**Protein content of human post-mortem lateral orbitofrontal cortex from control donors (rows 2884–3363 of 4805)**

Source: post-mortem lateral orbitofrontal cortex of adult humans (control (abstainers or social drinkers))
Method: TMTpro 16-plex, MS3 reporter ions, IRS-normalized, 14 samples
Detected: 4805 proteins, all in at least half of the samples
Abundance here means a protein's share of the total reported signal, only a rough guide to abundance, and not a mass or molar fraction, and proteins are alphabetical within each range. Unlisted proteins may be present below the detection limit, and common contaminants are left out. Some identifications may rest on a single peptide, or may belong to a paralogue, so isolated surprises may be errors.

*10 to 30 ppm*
ABCA2 ATP-binding cassette sub-family A member 2
ABRAXAS2 BRISC complex subunit Abraxas 2
ADCY5 Adenylate cyclase type 5
ADCYAP1R1 Pituitary adenylate cyclase-activating polypeptide type I receptor
ADGRB3 Adhesion G protein-coupled receptor B3
AP3B1 AP-3 complex subunit beta-1
APBA2 Amyloid-beta A4 precursor protein-binding family A member 2
ARFGEF1 Brefeldin A-inhibited guanine nucleotide-exchange protein 1
ARFIP1 Arfaptin-1
ASAP2 Arf-GAP with SH3 domain, ANK repeat and PH domain-containing protein 2
ASL Argininosuccinate lyase
ATG9A Autophagy-related protein 9A
ATXN2L Ataxin-2-like protein
BCL2L2 Bcl-2-like protein 2
BECN1 Beclin-1
BLTP3B Bridge-like lipid transfer protein family member 3B
BPGM Bisphosphoglycerate mutase
BRCC3 Lys-63-specific deubiquitinase BRCC36
C18orf32 UPF0729 protein C18orf32
CCDC127 Coiled-coil domain-containing protein 127
CCDC92 Coiled-coil domain-containing protein 92
CCNY Cyclin-Y
CDH10 Cadherin-10
CEP41 Centrosomal protein of 41 kDa
CHDH Choline dehydrogenase, mitochondrial
CLDND1 Claudin domain-containing protein 1
CLEC3B Tetranectin
CNN1 Calponin-1
CNTNAP5 Contactin-associated protein-like 5
COA7 Cytochrome c oxidase assembly factor 7
COQ3 Ubiquinone biosynthesis O-methyltransferase, mitochondrial
CTTNBP2 Cortactin-binding protein 2
DAZAP1 DAZ-associated protein 1
DFFA DNA fragmentation factor subunit alpha
DGKA Diacylglycerol kinase alpha
DGKI Diacylglycerol kinase iota
EFNB2 Ephrin-B2
EIPR1 EARP and GARP complex-interacting protein 1
EMC4 ER membrane protein complex subunit 4
EXOC6 Exocyst complex component 6
FAH Fumarylacetoacetase
FBXL18 F-box/LRR-repeat protein 18
FMOD Fibromodulin
FXR2 RNA-binding protein FXR2
GABRA3 Gamma-aminobutyric acid receptor subunit alpha-3
GABRB3 Gamma-aminobutyric acid receptor subunit beta-3
GORASP2 Golgi reassembly-stacking protein 2
GRM1 Metabotropic glutamate receptor 1
GSKIP GSK3B-interacting protein
GYS1 Glycogen [starch] synthase, muscle
HDGFL2 Hepatoma-derived growth factor-related protein 2
HLA-A HLA class I histocompatibility antigen, A alpha chain
HMGN2 Non-histone chromosomal protein HMG-17
HNRNPH1 Heterogeneous nuclear ribonucleoprotein H
ILK Scaffold protein ILK
IMPDH2 Inosine-5'-monophosphate dehydrogenase 2
IQSEC3 IQ motif and SEC7 domain-containing protein 3
JMJD7 Bifunctional peptidase and (3S)-lysyl hydroxylase JMJD7
KCND3 A-type voltage-gated potassium channel KCND3
KCNJ10 ATP-sensitive inward rectifier potassium channel 10
KDSR 3-ketodihydrosphingosine reductase
LCP1 Plastin-2
LIN7B Protein lin-7 homolog B
LRRC20 Leucine-rich repeat-containing protein 20
LRRC4B Leucine-rich repeat-containing protein 4B
LYSMD2 LysM and putative peptidoglycan-binding domain-containing protein 2
MAP7D2 MAP7 domain-containing protein 2
MAST3 Microtubule-associated serine/threonine-protein kinase 3
MIA3 Transport and Golgi organization protein 1 homolog
MICU1 Calcium uptake protein 1, mitochondrial
MRPL39 Large ribosomal subunit protein mL39
MRPL49 Large ribosomal subunit protein mL49
MRPS17 Small ribosomal subunit protein uS17m
MRPS25 Small ribosomal subunit protein mS25
MTAP S-methyl-5'-thioadenosine phosphorylase
MVD Diphosphomevalonate decarboxylase
NAA10 N-alpha-acetyltransferase 10
NAA50 N-alpha-acetyltransferase 50
NFU1 NFU1 iron-sulfur cluster scaffold homolog, mitochondrial
NLGN3 Neuroligin-3
NOL3 Nucleolar protein 3
NOLC1 Nucleolar and coiled-body phosphoprotein 1
NOVA1 RNA-binding protein Nova-1
NT5C2 Cytosolic purine 5'-nucleotidase
ORM2 Alpha-1-acid glycoprotein 2
PAM16 Mitochondrial import inner membrane translocase subunit TIM16
PCNA Proliferating cell nuclear antigen
PCP4L1 Purkinje cell protein 4-like protein 1
PDE4B 3',5'-cyclic-AMP phosphodiesterase 4B
PKP4 Plakophilin-4
PLXNB2 Plexin-B2
PNMA8B Paraneoplastic antigen-like protein 8B
PNPLA8 Calcium-independent phospholipase A2-gamma
PODXL Podocalyxin
PPFIA1 Liprin-alpha-1
PPM1B Protein phosphatase 1B
PPM1E Protein phosphatase 1E
PPP1R12B Protein phosphatase 1 regulatory subunit 12B
PPP2R5B Serine/threonine-protein phosphatase 2A 56 kDa regulatory subunit beta isoform
PPP6R3 Serine/threonine-protein phosphatase 6 regulatory subunit 3
PRKAA2 5'-AMP-activated protein kinase catalytic subunit alpha-2
PRPS2 Ribose-phosphate pyrophosphokinase 2
PRUNE1 Exopolyphosphatase PRUNE1
PTP4A1 Protein tyrosine phosphatase type IVA 1
PTPRK Receptor-type tyrosine-protein phosphatase kappa
PYCR3 Pyrroline-5-carboxylate reductase 3
QNG1 Queuosine 5'-phosphate N-glycosylase/hydrolase
RAB15 Ras-related protein Rab-15
RAB6D Ras-related protein Rab-6D
RASAL2 Ras GTPase-activating protein nGAP
RBBP9 Serine hydrolase RBBP9
RBM17 Splicing factor 45
RBM25 RNA-binding protein 25
RBM4 RNA-binding protein 4
RDH13 Retinol dehydrogenase 13
RER1 Protein RER1
RGS17 Regulator of G-protein signaling 17
RPA2 Replication protein A 32 kDa subunit
RPL36 Large ribosomal subunit protein eL36
RRAS2 Ras-related protein R-Ras2
SACS Sacsin
SART3 Spliceosome associated factor 3, U4/U6 recycling protein
SERPINB9 Serpin B9
SERPINE2 Glia-derived nexin
SERPINF1 Pigment epithelium-derived factor
SHISA4 Protein shisa-4
SLC13A5 Na(+)/citrate cotransporter
SLC17A6 Vesicular glutamate transporter 2
SLC25A24 Mitochondrial adenyl nucleotide antiporter SLC25A24
SLC25A25 Mitochondrial adenyl nucleotide antiporter SLC25A25
SLC30A1 Proton-coupled zinc antiporter SLC30A1
SMPD3 Sphingomyelin phosphodiesterase 3
SNX32 Sorting nexin-32
SPARC SPARC
SPRYD7 SPRY domain-containing protein 7
SRSF11 Serine/arginine-rich splicing factor 11
TANGO2 Transport and Golgi organization protein 2 homolog
TAOK2 Serine/threonine-protein kinase TAO2
TBC1D13 TBC1 domain family member 13
TDRKH Tudor and KH domain-containing protein
TM9SF4 Transmembrane 9 superfamily member 4
TSPO Translocator protein
UBE3A Ubiquitin-protein ligase E3A
UBE3C Ubiquitin-protein ligase E3C
UBR3 E3 ubiquitin-protein ligase UBR3
VAMP7 Vesicle-associated membrane protein 7
WDR41 WD repeat-containing protein 41
WDR45B WD repeat domain phosphoinositide-interacting protein 3
WIPF3 WAS/WASL-interacting protein family member 3
XPOT Exportin-T
ZNF207 BUB3-interacting and GLEBS motif-containing protein ZNF207
ZZEF1 Zinc finger ZZ-type and EF-hand domain-containing protein 1

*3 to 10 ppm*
ABCF3 ATP-binding cassette sub-family F member 3
ABHD17B Alpha/beta hydrolase domain-containing protein 17B
ACAP2 Arf-GAP with coiled-coil, ANK repeat and PH domain-containing protein 2
ACOT8 Acyl-coenzyme A thioesterase 8
ACOX1 Peroxisomal acyl-coenzyme A oxidase 1
ACOX3 Peroxisomal acyl-coenzyme A oxidase 3
AFG1L AFG1-like ATPase
AIDA Axin interactor, dorsalization-associated protein
AIFM3 Apoptosis-inducing factor 3
AKAP1 A-kinase anchor protein 1, mitochondrial
AKAP10 A-kinase anchor protein 10, mitochondrial
ALDH18A1 Delta-1-pyrroline-5-carboxylate synthase
ANLN Anillin
ARHGAP32 Rho GTPase-activating protein 32
ARL1 ADP-ribosylation factor-like protein 1
ASIC1 Acid-sensing ion channel 1
ASPHD2 Aspartate beta-hydroxylase domain-containing protein 2
ASPSCR1 Tether containing UBX domain for GLUT4
ATG16L1 Autophagy-related protein 16-1
ATG2B Autophagy-related protein 2 homolog B
ATRN Attractin
BAG2 BAG family molecular chaperone regulator 2
BCKDK Branched-chain alpha-ketoacid dehydrogenase kinase
BMPR2 Bone morphogenetic protein receptor type-2
BPNT2 Golgi-resident adenosine 3',5'-bisphosphate 3'-phosphatase
BSDC1 BSD domain-containing protein 1
BUB3 Mitotic checkpoint protein BUB3
C17orf75 Protein Njmu-R1
C1QB Complement C1q subcomponent subunit B
C1QTNF4 Complement C1q tumor necrosis factor-related protein 4
C2orf69 Mitochondrial protein C2orf69
C6orf136 Uncharacterized protein C6orf136
C8orf82 UPF0598 protein C8orf82
CACNA1A Voltage-dependent P/Q-type calcium channel subunit alpha-1A
CACNG8 Voltage-dependent calcium channel gamma-8 subunit
CAMLG Guided entry of tail-anchored proteins factor CAMLG
CAVIN2 Caveolae-associated protein 2
CCAR1 Cell division cycle and apoptosis regulator protein 1
CCDC43 Coiled-coil domain-containing protein 43
CD38 ADP-ribosyl cyclase/cyclic ADP-ribose hydrolase 1
CD82 CD82 antigen
CDC16 Cell division cycle protein 16 homolog
CDH9 Cadherin-9
CDIP1 Cell death-inducing p53-target protein 1
CDIPT CDP-diacylglycerol--inositol 3-phosphatidyltransferase
CDK18 Cyclin-dependent kinase 18
CDKL5 Cyclin-dependent kinase-like 5
CELF4 CUGBP Elav-like family member 4
CFAP20 Cilia- and flagella-associated protein 20
CHCHD2 Coiled-coil-helix-coiled-coil-helix domain-containing protein 2
CHMP1A Charged multivesicular body protein 1a
CLEC16A Protein CLEC16A
CNBP CCHC-type zinc finger nucleic acid binding protein
CNTN4 Contactin-4
COL18A1 Collagen alpha-1(XVIII) chain
COL5A1 Collagen alpha-1(V) chain
COMMD10 COMM domain-containing protein 10
COMMD4 COMM domain-containing protein 4
COMMD5 COMM domain-containing protein 5
COMMD6 COMM domain-containing protein 6
COPS7B COP9 signalosome complex subunit 7b
COQ8A Atypical kinase COQ8A, mitochondrial
CORO7 Coronin-7
CPSF6 Cleavage and polyadenylation specificity factor subunit 6
CSK Tyrosine-protein kinase CSK
CSNK1A1 Casein kinase I isoform alpha
CSNK1G3 Casein kinase I isoform gamma-3
CUL4A Cullin-4A
CYTH1 Cytohesin-1
DCAF7 DDB1- and CUL4-associated factor 7
DENND1A DENN domain-containing protein 1A
DGKE Diacylglycerol kinase epsilon
DMAC2L ATP synthase subunit s, mitochondrial
DMWD Dystrophia myotonica WD repeat-containing protein
DMXL1 DmX-like protein 1
DNPEP Aspartyl aminopeptidase
DTX3 Probable E3 ubiquitin-protein ligase DTX3
EARS2 Nondiscriminating glutamyl-tRNA synthetase EARS2, mitochondrial
EGFR Epidermal growth factor receptor
EIF3M Eukaryotic translation initiation factor 3 subunit M
EIF6 Eukaryotic translation initiation factor 6
ELAVL3 ELAV-like protein 3
ELAVL4 ELAV-like protein 4
ELMO2 Engulfment and cell motility protein 2
EML1 Echinoderm microtubule-associated protein-like 1
ENO3 Beta-enolase
EPHX4 Epoxide hydrolase 4
EPM2AIP1 EPM2A-interacting protein 1
ERAP1 Endoplasmic reticulum aminopeptidase 1
ERGIC1 Endoplasmic reticulum-Golgi intermediate compartment protein 1
EVI5L EVI5-like protein
F13A1 Coagulation factor XIII A chain
FAM234B Protein FAM234B
FAM98A Protein FAM98A
FDX1 Adrenodoxin, mitochondrial
FEZ1 Fasciculation and elongation protein zeta-1
FGFR1OP2 FGFR1 oncogene partner 2
FHIP2A FHF complex subunit HOOK interacting protein 2A
FKBP15 FK506-binding protein 15
FN1 Fibronectin
FOXRED1 FAD-dependent oxidoreductase domain-containing protein 1
FXN Frataxin, mitochondrial
FXYD1 Phospholemman
GABRA2 Gamma-aminobutyric acid receptor subunit alpha-2
GABRB1 Gamma-aminobutyric acid receptor subunit beta-1
GALE UDP-glucose 4-epimerase
GBA2 Non-lysosomal glucosylceramidase
GCN1 Stalled ribosome sensor GCN1
GFPT1 Glutamine--fructose-6-phosphate aminotransferase [isomerizing] 1
GIGYF2 GRB10-interacting GYF protein 2
GIT2 ARF GTPase-activating protein GIT2
GNAL Guanine nucleotide-binding protein G(olf) subunit alpha
GRIA4 Glutamate receptor 4
GRIN2A Glutamate receptor ionotropic, NMDA 2A
GRM7 Metabotropic glutamate receptor 7
GSDME Gasdermin-E
GSTM4 Glutathione S-transferase Mu 4
GSTT1 Glutathione S-transferase theta-1
GTPBP1 GTP-binding protein 1
H1-10 Histone H1.10
HBS1L HBS1-like protein
HDAC11 Histone deacetylase 11
HECW2 E3 ubiquitin-protein ligase HECW2
HERC4 Probable E3 ubiquitin-protein ligase HERC4
HEXA Beta-hexosaminidase subunit alpha
HHATL Protein-cysteine N-palmitoyltransferase HHAT-like protein
HID1 Protein HID1
HIP1 Huntingtin-interacting protein 1
HYPK Huntingtin-interacting protein K
ICA1L Islet cell autoantigen 1-like protein
IDE Insulin-degrading enzyme
IFIT1 Antiviral innate immune response effector IFIT1
IFT88 Intraflagellar transport protein 88 homolog
IGHV3-9 Immunoglobulin heavy variable 3-9
IGLL5 Immunoglobulin lambda-like polypeptide 5
INPP5K Inositol polyphosphate 5-phosphatase K
ISCA2 Iron-sulfur cluster assembly 2 homolog, mitochondrial
ITGA4 Integrin alpha-4
KAZN Kazrin
KCNA4 Potassium voltage-gated channel subfamily A member 4
KIAA1191 Putative monooxygenase p33MONOX
KLHL22 Kelch-like protein 22
KNDC1 Kinase non-catalytic C-lobe domain-containing protein 1
LAMTOR2 Ragulator complex protein LAMTOR2
LAMTOR3 Ragulator complex protein LAMTOR3
LAMTOR5 Ragulator complex protein LAMTOR5
LDHD Probable D-lactate dehydrogenase, mitochondrial
LMTK3 Serine/threonine-protein kinase LMTK3
LPGAT1 Acyl-CoA:lysophosphatidylglycerol acyltransferase 1
LRRC73 Leucine-rich repeat-containing protein 73
LRRFIP2 Leucine-rich repeat flightless-interacting protein 2
LSM6 U6 snRNA-associated Sm-like protein LSm6
LSM7 U6 snRNA-associated Sm-like protein LSm7
LUC7L Putative RNA-binding protein Luc7-like 1
LYN Tyrosine-protein kinase Lyn
LYPLAL1 Lysophospholipase-like protein 1
LYRM9 LYR motif-containing protein 9
MAGED1 Melanoma-associated antigen D1
MAP6D1 MAP6 domain-containing protein 1
MARK3 MAP/microtubule affinity-regulating kinase 3
MEAK7 MTOR-associated protein MEAK7
MOCS1 Molybdenum cofactor biosynthesis protein 1
MOCS2 Molybdopterin synthase sulfur carrier subunit
MOGS Mannosyl-oligosaccharide glucosidase
MRPL13 Large ribosomal subunit protein uL13m
MRPL48 Large ribosomal subunit protein mL48
MRPS6 Small ribosomal subunit protein bS6m
MTARC1 Mitochondrial amidoxime-reducing component 1
MTMR12 Myotubularin-related protein 12
MTSS2 Protein MTSS 2
NDUFAF1 Complex I intermediate-associated protein 30, mitochondrial
NDUFAF7 Protein arginine methyltransferase NDUFAF7, mitochondrial
NES Nestin
NMRAL1 NmrA-like family domain-containing protein 1
NRXN2 Neurexin-2
NTPCR Cancer-related nucleoside-triphosphatase
NUBPL Iron-sulfur cluster transfer protein NUBPL
NUDT16L1 Tudor-interacting repair regulator protein
NUMB Protein numb homolog
OGN Mimecan
OPA3 Optic atrophy 3 protein
OPHN1 Oligophrenin-1
PABPN1 Polyadenylate-binding protein 2
PACS2 Phosphofurin acidic cluster sorting protein 2
PACSIN3 Protein kinase C and casein kinase substrate in neurons protein 3
PARS2 Probable proline--tRNA ligase, mitochondrial
PCNP PEST proteolytic signal-containing nuclear protein
PCYOX1L Prenylcysteine oxidase 1-like
PCYT1A Choline-phosphate cytidylyltransferase A
PDCD10 Programmed cell death protein 10
PDPR Pyruvate dehydrogenase phosphatase regulatory subunit, mitochondrial
PGAM2 Phosphoglycerate mutase 2
PGBD5 PiggyBac transposable element-derived protein 5
PHKB Phosphorylase b kinase regulatory subunit beta
PHYHD1 Phytanoyl-CoA dioxygenase domain-containing protein 1
PIGS GPI-anchor transamidase component PIGS
PIK3C3 Phosphatidylinositol 3-kinase catalytic subunit type 3
PIR Pirin
PITPNM1 Membrane-associated phosphatidylinositol transfer protein 1
PITPNM2 Membrane-associated phosphatidylinositol transfer protein 2
PLEKHA1 Pleckstrin homology domain-containing family A member 1
PNN Pinin
POLDIP2 Polymerase delta-interacting protein 2
PPAT Amidophosphoribosyltransferase
PPCS Phosphopantothenate--cysteine ligase
PPM1N Probable protein phosphatase 1N
PPP2R2D Serine/threonine-protein phosphatase 2A 55 kDa regulatory subunit B delta isoform
PPP3CC Serine/threonine-protein phosphatase 2B catalytic subunit gamma isoform
PREX1 Phosphatidylinositol 3,4,5-trisphosphate-dependent Rac exchanger 1 protein
PRKN E3 ubiquitin-protein ligase parkin
PRPF40A Pre-mRNA-processing factor 40 homolog A
PSMD5 26S proteasome non-ATPase regulatory subunit 5
PSME3 Proteasome activator complex subunit 3
PSMF1 Proteasome inhibitor PI31 subunit
PTBP2 Polypyrimidine tract-binding protein 2
PTPRJ Receptor-type tyrosine-protein phosphatase eta
PUDP Pseudouridine-5'-phosphatase
PYM1 Partner of Y14 and mago
RAB9A Ras-related protein Rab-9A
RABGEF1 Rab5 GDP/GTP exchange factor
RAC3 Ras-related C3 botulinum toxin substrate 3
RALGAPA1 Ral GTPase-activating protein subunit alpha-1
RALY RNA-binding protein Raly
RALYL RNA-binding Raly-like protein
RANBP3 Ran-binding protein 3
RANBP9 Ran-binding protein 9
RAPH1 Ras-associated and pleckstrin homology domains-containing protein 1
RBKS Ribokinase
RBM14 RNA-binding protein 14
RBM8A RNA-binding protein 8A
RDH14 Retinol dehydrogenase 14
RETREG2 Reticulophagy regulator 2
RFK Riboflavin kinase
RGS12 Regulator of G-protein signaling 12
RHOT2 Mitochondrial Rho GTPase 2
RIMBP2 RIMS-binding protein 2
RMDN2 Regulator of microtubule dynamics protein 2
RNF170 E3 ubiquitin-protein ligase RNF170
RRAGA Ras-related GTP-binding protein A
RTN4IP1 NAD(P)H oxidoreductase RTN4IP1, mitochondrial
S100A4 Protein S100-A4
SAP18 Histone deacetylase complex subunit SAP18
SARM1 NAD(+) hydrolase SARM1
SARNP SAP domain-containing ribonucleoprotein
SCAMP4 Secretory carrier-associated membrane protein 4
SCN1A Sodium channel protein type 1 subunit alpha
SCRIB Protein scribble homolog
SEC23IP SEC23-interacting protein
SERPINB1 Leukocyte elastase inhibitor
SETD7 Histone-lysine N-methyltransferase SETD7
SGSM1 Small G protein signaling modulator 1
SH3RF1 E3 ubiquitin-protein ligase SH3RF1
SHANK1 SH3 and multiple ankyrin repeat domains protein 1
SHFL Shiftless antiviral inhibitor of ribosomal frameshifting protein
SHISA7 Protein shisa-7
SHROOM2 Protein Shroom2
SIRT3 NAD-dependent protein deacetylase sirtuin-3, mitochondrial
SLC17A8 Vesicular glutamate transporter 3
SLC39A7 Zinc transporter SLC39A7
SLITRK1 SLIT and NTRK-like protein 1
SMIM13 Small integral membrane protein 13
SMYD5 Protein-lysine N-trimethyltransferase SMYD5
SORCS2 VPS10 domain-containing receptor SorCS2
SPATA2 Spermatogenesis-associated protein 2
SQSTM1 Sequestosome-1
SRP54 Signal recognition particle subunit SRP54
SRR Serine racemase
SST Somatostatin
STAMBP STAM-binding protein
STAT3 Signal transducer and activator of transcription 3
STK24 Serine/threonine-protein kinase 24
STRIP1 Striatin-interacting protein 1
STRN3 Striatin-3
STX5 Syntaxin-5
SYNRG Synergin gamma
SYT3 Synaptotagmin-3
SYT5 Synaptotagmin-5
SYVN1 E3 ubiquitin-protein ligase synoviolin
TAB1 TGF-beta-activated kinase 1 and MAP3K7-binding protein 1
TAOK3 Serine/threonine-protein kinase TAO3
TBC1D23 TBC1 domain family member 23
TBC1D7 TBC1 domain family member 7
TBCK TBC domain-containing protein kinase-like protein
TCP11L1 T-complex protein 11-like protein 1
TFEB Transcription factor EB
TGOLN2 Trans-Golgi network integral membrane protein 2
THEM6 Protein THEM6
TIMM10B Mitochondrial import inner membrane translocase subunit Tim10 B
TIMM29 Mitochondrial import inner membrane translocase subunit Tim29
TM9SF3 Transmembrane 9 superfamily member 3
TMEM163 Transmembrane protein 163
TMEM94 Transmembrane protein 94
TMEM9B Transmembrane protein 9B
TMPO Lamina-associated polypeptide 2, isoforms beta/gamma
TMX1 Thioredoxin-related transmembrane protein 1
TNIK TRAF2 and NCK-interacting protein kinase
TNS1 Tensin-1
TOR1AIP1 Torsin-1A-interacting protein 1
TP53I11 Tumor protein p53-inducible protein 11
TPD52L1 Tumor protein D53
TRHDE Thyrotropin-releasing hormone-degrading ectoenzyme
TRMT112 Multifunctional methyltransferase subunit TRM112-like protein
TTC39C Tetratricopeptide repeat protein 39C
TTC9C Tetratricopeptide repeat protein 9C
TTYH3 Protein tweety homolog 3
TXNDC9 Thioredoxin domain-containing protein 9
TXNL4A Thioredoxin-like protein 4A
UBAC1 Ubiquitin-associated domain-containing protein 1
UBE2F NEDD8-conjugating enzyme UBE2F
UBR1 E3 ubiquitin-protein ligase UBR1
UBXN4 UBX domain-containing protein 4
UNC5A Netrin receptor UNC5A
UNC79 Protein unc-79 homolog
USP13 Ubiquitin carboxyl-terminal hydrolase 13
VPS35L VPS35 endosomal protein-sorting factor-like
VPS8 Vacuolar protein sorting-associated protein 8 homolog
VTI1B Vesicle transport through interaction with t-SNAREs homolog 1B
VTN Vitronectin
VWA5A von Willebrand factor A domain-containing protein 5A
VWF von Willebrand factor
WASHC4 WASH complex subunit 4
WASHC5 WASH complex subunit 5
WDFY3 WD repeat and FYVE domain-containing protein 3
WDR13 WD repeat-containing protein 13
WDR91 WD repeat-containing protein 91
XKR4 XK-related protein 4
YBX1 Y-box-binding protein 1
ZNRD2 Protein ZNRD2